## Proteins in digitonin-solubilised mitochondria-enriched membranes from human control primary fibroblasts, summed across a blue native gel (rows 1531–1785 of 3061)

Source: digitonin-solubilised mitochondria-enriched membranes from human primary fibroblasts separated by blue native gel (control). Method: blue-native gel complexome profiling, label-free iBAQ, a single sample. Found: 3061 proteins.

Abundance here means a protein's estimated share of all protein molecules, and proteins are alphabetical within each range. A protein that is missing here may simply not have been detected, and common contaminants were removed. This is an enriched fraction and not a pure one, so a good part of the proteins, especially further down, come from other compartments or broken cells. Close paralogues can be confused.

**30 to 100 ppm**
Multidrug resistance-associated protein 1 (ABCC1): known location: cell membrane and basolateral cell membrane; sn-1-specific diacylglycerol lipase ABHD11 (ABHD11): known location: mitochondrion; Putative protein-lysine deacylase ABHD14B (ABHD14B): known location: cytoplasm and nucleus; Adenosine kinase (ADK): known location: nucleus and cytoplasm; DNA repair nuclease/redox regulator APEX1 (APEX1): known location: nucleus and nucleolus; Plasma membrane calcium-transporting ATPase 1 (ATP2B1): known location: cell membrane and basolateral cell membrane; BET1 homolog (BET1): known location: endoplasmic reticulum and Golgi; Calcium-regulated heat-stable protein 1 (CARHSP1): known location: cytoplasm and p-body; CD99 antigen-like protein 2 (CD99L2): known location: cell membrane and cell junction; MICOS complex subunit MIC25 (CHCHD6): known location: mitochondrion; CCHC-type zinc finger nucleic acid binding protein (CNBP): known location: nucleus and cytoplasm; Collagen alpha-1(I) chain (COL1A1): known location: secreted and extracellular space; Exportin-2 (CSE1L): known location: cytoplasm and nucleus; CXXC motif containing zinc binding protein (CZIB); Eukaryotic translation initiation factor 3 subunit C (EIF3C/EIF3CL): known location: cytoplasm; Eukaryotic translation initiation factor 4 gamma 1 (EIF4G1): known location: cytoplasm and nucleus; Enhancer of rudimentary homolog (ERH): known location: nucleus; Farnesyl pyrophosphate synthase (FDPS): known location: cytoplasm; Lysosomal acid glucosylceramidase (GBA1): known location: lysosome; Guanine nucleotide-binding protein subunit beta-4 (GNB4); Golgin subfamily A member 2 (GOLGA2): known location: Golgi and endoplasmic reticulum; Glutathione synthetase (GSS); Histone H2B type 1-L (H2BC13/H2BC14/H2BC15/…): known location: nucleus and chromosome; HLA class I histocompatibility antigen, C alpha chain (HLA-C): known location: cell membrane and endoplasmic reticulum; Heterogeneous nuclear ribonucleoprotein U (HNRNPU): known location: nucleus and chromosome; Inosine triphosphate pyrophosphatase (ITPA): known location: cytoplasm.
Delta(14)-sterol reductase LBR (LBR): known location: nucleus and endoplasmic reticulum; S-adenosylmethionine synthase isoform type-2 (MAT2A); Methylcrotonoyl-CoA carboxylase subunit alpha, mitochondrial (MCCC1): known location: mitochondrion; N-acetylneuraminate-9-phosphate synthase (NANS); NAD(P)H-hydrate epimerase (NAXE): known location: mitochondrion and secreted; Probable aminopeptidase NPEPL1 (NPEPL1); Programmed cell death protein 10 (PDCD10): known location: cytoplasm and Golgi; Platelet-derived growth factor receptor alpha (PDGFRA): known location: cell membrane and cell projection; PDZ and LIM domain protein 5 (PDLIM5): known location: postsynaptic density and presynapse; Peroxisomal membrane protein PEX16 (PEX16): known location: peroxisome; ATP-dependent 6-phosphofructokinase, platelet type (PFKP): known location: cytoplasm; Plexin-B2 (PLXNB2): known location: cell membrane; Lysosomal Pro-X carboxypeptidase (PRCP): known location: lysosome; Tyrosine-protein phosphatase non-receptor type 1 (PTPN1): known location: endoplasmic reticulum; Glycogen phosphorylase, liver form (PYGL): known location: cytoplasm and cytosol; RNA transcription, translation and transport factor protein (RTRAF): known location: nucleus and cytoplasm; Syndecan-4 (SDC4): known location: membrane and secreted; ADP/ATP translocase 1 (SLC25A4): known location: mitochondrion and membrane; Mitochondrial outer membrane protein SLC25A46 (SLC25A46): known location: mitochondrion; Sodium-coupled neutral amino acid symporter 2 (SLC38A2): known location: cell membrane; Small integral membrane protein 12 (SMIM12): known location: membrane; Syntaxin-4 (STX4): known location: cell membrane and cell projection; Testis-expressed protein 264 (TEX264): known location: endoplasmic reticulum and cytoplasmic vesicle; Ubiquitin-conjugating enzyme E2 K (UBE2K): known location: cytoplasm.

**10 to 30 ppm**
Mth938 domain-containing protein (AAMDC): known location: cytoplasm; Alanine--tRNA ligase, mitochondrial (AARS2): known location: mitochondrion; Alpha-aminoadipic semialdehyde synthase, mitochondrial (AASS): known location: mitochondrion; ATP-binding cassette sub-family B member 10, mitochondrial (ABCB10): known location: mitochondrion; ATP-binding cassette sub-family D member 1 (ABCD1): known location: peroxisome and mitochondrion; Low molecular weight phosphotyrosine protein phosphatase (ACP1): known location: cytoplasm; Lysosomal acid phosphatase (ACP2): known location: lysosome; Alpha-adducin (ADD1): known location: cytoplasm and cytoskeleton; Adipose-secreted signaling protein (ADISSP): known location: secreted; Aminoacyl tRNA synthase complex-interacting multifunctional protein 2 (AIMP2): known location: cytoplasm and cytosol; A-kinase anchor protein 1, mitochondrial (AKAP1): known location: mitochondrion; A-kinase anchor protein 12 (AKAP12): known location: cytoplasm and cell cortex; Aldo-keto reductase family 1 member A1 (AKR1A1): known location: cytoplasm and cytosol; Dolichyl-phosphate beta-glucosyltransferase (ALG5): known location: endoplasmic reticulum; Acylamino-acid-releasing enzyme (APEH): known location: cytoplasm; ADP-ribosylation factor-like protein 8A (ARL8A): known location: late endosome membrane and lysosome; Arylsulfatase A (ARSA): known location: endoplasmic reticulum and lysosome; Argininosuccinate synthase (ASS1): known location: cytoplasm and cytosol.
ATPase family AAA domain-containing protein 3B (ATAD3B): known location: mitochondrion; V-type proton ATPase subunit D (ATP6V1D): known location: membrane and cytoplasmic vesicle; Phospholipid-transporting ATPase IK (ATP8B3): known location: cytoplasmic vesicle and secretory vesicle; Zinc-alpha-2-glycoprotein (AZGP1): known location: secreted; B-cell receptor-associated protein 29 (BCAP29): known location: endoplasmic reticulum; 2-oxoisovalerate dehydrogenase subunit beta, mitochondrial (BCKDHB): known location: mitochondrion; UPF0696 protein C11orf68 (C11orf68); UPF0449 protein C19orf25 (C19orf25); Carbonic anhydrase 5B, mitochondrial (CA5B): known location: mitochondrion; Calcium-binding protein 39 (CAB39): known location: cytoplasm; Cysteine--tRNA ligase, cytoplasmic (CARS1): known location: cytoplasm; Carbonyl reductase [NADPH] 3 (CBR3): known location: cytoplasm; Coiled-coil domain-containing protein 90B, mitochondrial (CCDC90B): known location: mitochondrion; Calcineurin B homologous protein 1 (CHP1): known location: nucleus and cytoplasm; Cytosolic non-specific dipeptidase (CNDP2): known location: cytoplasm; Cytochrome c oxidase assembly factor 6 homolog (COA6): known location: mitochondrion; COP9 signalosome complex subunit 3 (COPS3): known location: cytoplasm and nucleus; COP9 signalosome complex subunit 5 (COPS5): known location: cytoplasm and cytosol.
COP9 signalosome complex subunit 8 (COPS8): known location: cytoplasm and nucleus; Coronin-1B (CORO1B): known location: cytoplasm and cytoskeleton; Rootletin (CROCC/CROCCP3): known location: cytoplasm and cytoskeleton; Alpha-crystallin B chain (CRYAB): known location: cytoplasm and nucleus; Cold shock domain-containing protein E1 (CSDE1): known location: cytoplasm and stress granule; Dystroglycan 1 (DAG1): known location: secreted and extracellular space; ATP-dependent RNA helicase DDX19B (DDX19B/DDX19A): known location: cytoplasm and nucleus; Spliceosome RNA helicase DDX39B (DDX39B/DDX39A): known location: nucleus and cytoplasm; ATP-dependent RNA helicase DDX3X (DDX3X): known location: cell membrane and nucleus; Diacylglycerol O-acyltransferase 1 (DGAT1): known location: endoplasmic reticulum; Deoxyguanosine kinase, mitochondrial (DGUOK): known location: mitochondrion; Divergent protein kinase domain 1A (DIPK1A): known location: endoplasmic reticulum; DnaJ homolog subfamily A member 1 (DNAJA1): known location: membrane and cytoplasm; DnaJ homolog subfamily B member 2 (DNAJB2): known location: cytoplasm and nucleus; DnaJ homolog subfamily C member 11 (DNAJC11): known location: mitochondrion; Dynamin-2 (DNM2): known location: cytoplasm and cytoskeleton; 5-hydroxymethyl-dUMP N-hydrolase (DNPH1): known location: cytoplasm and nucleus; Protein C-mannosyl-transferase DPY19L1 (DPY19L1): known location: endoplasmic reticulum.
Cytoplasmic dynein 1 light intermediate chain 1 (DYNC1LI1): known location: cytoplasm and chromosome; Extracellular matrix protein 1 (ECM1): known location: secreted and extracellular space; Epidermal growth factor receptor (EGFR): known location: cell membrane and endoplasmic reticulum; Eukaryotic translation initiation factor 3 subunit E (EIF3E): known location: cytoplasm and nucleus; Eukaryotic translation initiation factor 3 subunit G (EIF3G): known location: cytoplasm and nucleus; Eukaryotic translation initiation factor 3 subunit K (EIF3K): known location: nucleus and cytoplasm; Eukaryotic initiation factor 4A-II (EIF4A2); ER membrane protein complex subunit 6 (EMC6): known location: endoplasmic reticulum; Protein enabled homolog (ENAH): known location: cytoplasm and cytoskeleton; Gamma-enolase (ENO2): known location: cytoplasm and cell membrane; Endoplasmic reticulum-Golgi intermediate compartment protein 2 (ERGIC2): known location: endoplasmic reticulum and Golgi; Protein eva-1 homolog B (EVA1B): known location: membrane; Tissue factor (F3): known location: membrane and secreted; Protein FAM177A1 (FAM177A1); Protein FAM98A (FAM98A); FERM, ARHGEF and pleckstrin domain-containing protein 1 (FARP1): known location: cell membrane and synapse; Phenylalanine--tRNA ligase alpha subunit (FARSA): known location: cytoplasm; Flap endonuclease 1 (FEN1): known location: nucleus and nucleolus.
Peptidyl-prolyl cis-trans isomerase FKBP14 (FKBP14): known location: endoplasmic reticulum; Fibronectin (FN1): known location: secreted and extracellular space; Stalled ribosome sensor GCN1 (GCN1): known location: cytoplasm; Ganglioside-induced differentiation-associated protein 1 (GDAP1): known location: mitochondrion and cytoplasm; Glutamine--fructose-6-phosphate aminotransferase [isomerizing] 1 (GFPT1); GDP-L-fucose synthase (GFUS); Glycolipid transfer protein (GLTP): known location: cytoplasm; Golgin subfamily A member 5 (GOLGA5): known location: Golgi; Golgin subfamily B member 1 (GOLGB1): known location: Golgi; Vesicle transport protein GOT1B (GOLT1B): known location: Golgi; Phospholipid hydroperoxide glutathione peroxidase GPX4 (GPX4): known location: mitochondrion and cytoplasm; Glutathione peroxidase 7 (GPX7): known location: secreted; Glutathione reductase, mitochondrial (GSR): known location: mitochondrion and cytoplasm; Glutathione S-transferase Mu 2 (GSTM2): known location: cytoplasm; Hydroxyacylglutathione hydrolase, mitochondrial (HAGH): known location: mitochondrion and cytoplasm; Probable E3 ubiquitin-protein ligase HERC4 (HERC4): known location: cytoplasm and cytosol; HLA class I histocompatibility antigen, B alpha chain (HLA-B): known location: cell membrane and endoplasmic reticulum; Heterogeneous nuclear ribonucleoprotein F (HNRNPF): known location: nucleus and nucleoplasm.
Heat shock 70 kDa protein 13 (HSPA13): known location: microsome and endoplasmic reticulum; Interferon-induced 35 kDa protein (IFI35): known location: cytoplasm and nucleus; Intraflagellar transport protein 20 homolog (IFT20): known location: Golgi and cytoplasm; Immunoglobulin superfamily member 8 (IGSF8): known location: cell membrane; 2-hydroxyacyl-CoA lyase 2 (ILVBL): known location: endoplasmic reticulum; Iron-sulfur cluster assembly 2 homolog, mitochondrial (ISCA2): known location: mitochondrion; Integrin alpha-6 (ITGA6): known location: cell membrane; Integrin alpha-7 (ITGA7): known location: membrane; BTB/POZ domain-containing protein KCTD12 (KCTD12): known location: presynaptic cell membrane and postsynaptic cell membrane; Laminin subunit alpha-4 (LAMA4): known location: secreted and extracellular space; Laminin subunit beta-2 (LAMB2): known location: secreted and extracellular space; Ragulator complex protein LAMTOR1 (LAMTOR1): known location: lysosome and late endosome membrane; Ragulator complex protein LAMTOR5 (LAMTOR5): known location: lysosome and cytoplasm; Leucine--tRNA ligase, cytoplasmic (LARS1): known location: cytoplasm; Leucine--tRNA ligase, mitochondrial (LARS2): known location: mitochondrion; Lipid droplet-associated hydrolase (LDAH): known location: lipid droplet and endoplasmic reticulum; Lysyl oxidase homolog 2 (LOXL2): known location: secreted and extracellular space; Lysophosphatidic acid receptor 1 (LPAR1): known location: cell surface and cell membrane.
Lysophospholipid acyltransferase 5 (LPCAT3): known location: endoplasmic reticulum; Leucine-rich repeat-containing protein 57 (LRRC57): known location: membrane; LYR motif-containing protein 1 (LYRM1): known location: nucleus; Mitochondrial assembly of ribosomal large subunit protein 1 (MALSU1): known location: mitochondrion; Alpha-mannosidase 2 (MAN2A1): known location: Golgi; Mitofusin-2 (MFN2): known location: mitochondrion; Protein MGARP (MGARP): known location: mitochondrion; Migration and invasion enhancer 1 (MIEN1): known location: cytoplasm and cytosol; Multiple inositol polyphosphate phosphatase 1 (MINPP1): known location: endoplasmic reticulum and secreted; Mitochondrial intermediate peptidase (MIPEP): known location: mitochondrion; Protein MIX23 (MIX23); Myelin protein zero-like protein 1 (MPZL1): known location: membrane; Small ribosomal subunit protein bS21m (MRPS21): known location: mitochondrion; Small ribosomal subunit protein bS6m (MRPS6): known location: mitochondrion; Methylsterol monooxygenase 1 (MSMO1): known location: endoplasmic reticulum; Methionine-R-sulfoxide reductase B3 (MSRB3): known location: endoplasmic reticulum and mitochondrion; Myosin-10 (MYH10): known location: cell projection and lamellipodium; Myosin-14 (MYH14).
Nucleosome assembly protein 1-like 4 (NAP1L4): known location: nucleus and cytoplasm; Nuclear autoantigenic sperm protein (NASP): known location: cytoplasm and nucleus; Na(+)/H(+) exchange regulatory cofactor NHE-RF1 (NHERF1): known location: cytoplasm and apical cell membrane; 5'-nucleotidase domain-containing protein 2 (NT5DC2): known location: cytoplasm; Cancer-related nucleoside-triphosphatase (NTPCR); Pannexin-1 (PANX1): known location: cell membrane and endoplasmic reticulum; 28 kDa heat- and acid-stable phosphoprotein (PDAP1); Prefoldin subunit 2 (PFDN2): known location: nucleus and cytoplasm; Serine/threonine-protein phosphatase PGAM5, mitochondrial (PGAM5): known location: mitochondrion; Phosphatidylinositol transfer protein beta isoform (PITPNB): known location: Golgi and endoplasmic reticulum; 5'-3' exonuclease PLD3 (PLD3): known location: endoplasmic reticulum and lysosome; Purine nucleoside phosphorylase (PNP): known location: cytoplasm; Polyribonucleotide nucleotidyltransferase 1, mitochondrial (PNPT1): known location: cytoplasm and mitochondrion; DNA-directed RNA polymerases I, II, and III subunit RPABC3 (POLR2H): known location: nucleus and nucleolus; POTE ankyrin domain family member E (POTEE/POTEI/POTEF); Protoporphyrinogen oxidase (PPOX): known location: mitochondrion; Serine/threonine-protein phosphatase PP1-beta catalytic subunit (PPP1CB): known location: cytoplasm and nucleus; Serine/threonine-protein phosphatase 2A catalytic subunit alpha isoform (PPP2CA/PPP2CB): known location: cytoplasm and nucleus.
Protein phosphatase 3 catalytic subunit alpha (PPP3CA/PPP3CB): known location: cytoplasm and cell membrane; Protein arginine N-methyltransferase 1 (PRMT1): known location: nucleus and nucleoplasm; Protein arginine N-methyltransferase 5 (PRMT5): known location: cytoplasm and nucleus; Ribose-phosphate pyrophosphokinase 1 (PRPS1/PRPS2/PRPS1L1); Peroxiredoxin-like 2C (PRXL2C); Prosaposin (PSAP): known location: lysosome and secreted; Proteasome subunit beta type-10 (PSMB10): known location: cytoplasm and nucleus; Phosphatidylserine synthase 1 (PTDSS1): known location: endoplasmic reticulum; Prostaglandin E synthase (PTGES): known location: membrane and cytoplasm; Prostaglandin reductase 1 (PTGR1): known location: cytoplasm; Pyrroline-5-carboxylate reductase 3 (PYCR3): known location: cytoplasm; Ras-related protein Rab-4A (RAB4A): known location: membrane and cytoplasm; Ras-related protein Rap-2b (RAP2B): known location: recycling endosome membrane; Probable arginine--tRNA ligase, mitochondrial (RARS2): known location: mitochondrion; Histone-binding protein RBBP4 (RBBP4): known location: nucleus and chromosome; Histone-binding protein RBBP7 (RBBP7): known location: nucleus; Reversion-inducing cysteine-rich protein with Kazal motifs (RECK): known location: cell membrane; Rho-associated protein kinase 2 (ROCK2): known location: cytoplasm and cell membrane.
Reticulon-3 (RTN3): known location: endoplasmic reticulum and Golgi; Sec1 family domain-containing protein 2 (SCFD2); Stromal cell-derived factor 2 (SDF2): known location: secreted; Stromal cell-derived factor 2-like protein 1 (SDF2L1): known location: endoplasmic reticulum; Beta-sarcoglycan (SGCB): known location: cell membrane and sarcolemma; N-sulphoglucosamine sulphohydrolase (SGSH): known location: lysosome; Small glutamine-rich tetratricopeptide repeat-containing protein alpha (SGTA): known location: cytoplasm and nucleus; Solute carrier family 12 member 2 (SLC12A2): known location: basolateral cell membrane; Mitochondrial carnitine/acylcarnitine carrier protein (SLC25A20): known location: mitochondrion; Proton-coupled zinc antiporter SLC30A1 (SLC30A1): known location: cell membrane and basolateral cell membrane; Solute carrier family 38 member 10 (SLC38A10): known location: membrane; Choline transporter-like protein 2 (SLC44A2): known location: cell membrane and mitochondrion; Sorting nexin-6 (SNX6): known location: early endosome and early endosome membrane; Signal transducing adapter molecule 1 (STAM): known location: cytoplasm and early endosome membrane; Steryl-sulfatase (STS): known location: cytoplasmic vesicle and secretory vesicle; Syntaxin-12 (STX12): known location: endosome membrane and Golgi; Syntaxin-18 (STX18): known location: endoplasmic reticulum and Golgi; Formylglycine-generating enzyme (SUMF1): known location: endoplasmic reticulum.
Switch-associated protein 70 (SWAP70): known location: cytoplasm and cell membrane; Teneurin-2 (TENM2): known location: cell membrane and presynaptic cell membrane; Transcription factor A, mitochondrial (TFAM): known location: mitochondrion; Protein TFG (TFG): known location: endoplasmic reticulum; Mitochondrial import inner membrane translocase subunit Tim13 (TIMM13): known location: mitochondrion; Mitochondrial import inner membrane translocase subunit Tim23 (TIMM23/TIMM23B): known location: mitochondrion; Complex I assembly factor TIMMDC1, mitochondrial (TIMMDC1): known location: mitochondrion; Calcium load-activated calcium channel (TMCO1): known location: endoplasmic reticulum and Golgi; Transmembrane protein 245 (TMEM245): known location: membrane; Transmembrane protein 263 (TMEM263): known location: membrane; Transmembrane protein 41A (TMEM41A): known location: membrane; Tropomodulin-3 (TMOD3): known location: cytoplasm and cytoskeleton; Mitochondrial import receptor subunit TOM7 homolog (TOMM7): known location: mitochondrion; Trophoblast glycoprotein (TPBG): known location: cell membrane; Tripeptidyl-peptidase 2 (TPP2): known location: cytoplasm and nucleus; Thyroid receptor-interacting protein 6 (TRIP6): known location: cytoplasm and cytoskeleton; Tubulin alpha-1C chain (TUBA1C): known location: cytoplasm and cytoskeleton; Dolichyl-diphosphooligosaccharide--protein glycosyltransferase subunit TUSC3 (TUSC3): known location: endoplasmic reticulum.
Twinfilin-2 (TWF2): known location: cytoplasm and cytoskeleton; Ubiquitin-conjugating enzyme E2 variant 2 (UBE2V2); Ubiquilin-2 (UBQLN2): known location: cytoplasm and nucleus; Vasodilator-stimulated phosphoprotein (VASP): known location: cytoplasm and cytoskeleton; WD repeat and FYVE domain-containing protein 1 (WDFY1): known location: early endosome; Methylosome protein WDR77 (WDR77): known location: nucleus and cytoplasm; Y-box-binding protein 3 (YBX3): known location: cytoplasm and nucleus.